Ubiquitin carboxyl-terminal hydrolase 24 (UBP24), Arabidopsis thaliana

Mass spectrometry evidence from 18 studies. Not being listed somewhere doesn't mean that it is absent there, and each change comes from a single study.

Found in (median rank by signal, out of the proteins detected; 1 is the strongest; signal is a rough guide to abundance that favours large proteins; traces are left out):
- root — rank 2200 of 6600 (5 studies, 1600 to 3000)
- seedling — rank 2400 of 4900 (5 studies, 1500 to 4400)
- whole plant — rank 4400 of 10000 (1 study)
- leaf — rank 2900 of 4300 (1 study)
- cell suspension culture — rank 3100 of 4800 (1 study)
- seed — rank 3900 of 7800 (1 study)

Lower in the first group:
- 96 h white light vs 0 h (etiolated) — whole seedlings of Arabidopsis thaliana Col-0 grown 3 days in the dark — 2.4-fold (n=3)
- nitrogen starvation vs control with nitrogen — Arabidopsis thaliana Col-0 plants — 1.8-fold (n=4)
- carbon starvation vs control with carbon, in atg5 knockout — Arabidopsis thaliana plants — quantified only in atg5 control (n=4)

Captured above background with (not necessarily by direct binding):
- CASP1-TurboID vs plasma membrane TurboID (SYP122) — streptavidin pull-downs from roots of Arabidopsis thaliana seedlings fed biotin — quantified only in CASP1-TurboID (n=3)

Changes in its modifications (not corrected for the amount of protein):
- S118 and/or S120 phosphorylation (Q9FPS3): phosphate vs phosphate-starved — Arabidopsis thaliana suspension cell cultures — 16-fold higher (n=4)
- S118 and/or S120 phosphorylation (Q9FPS3): phosphate vs phosphite — Arabidopsis thaliana suspension cell cultures — 5.2-fold higher (n=3)
- S141 phosphorylation (Q9FPS3): phosphate vs phosphate-starved — Arabidopsis thaliana suspension cell cultures — 4.6-fold higher (n=4)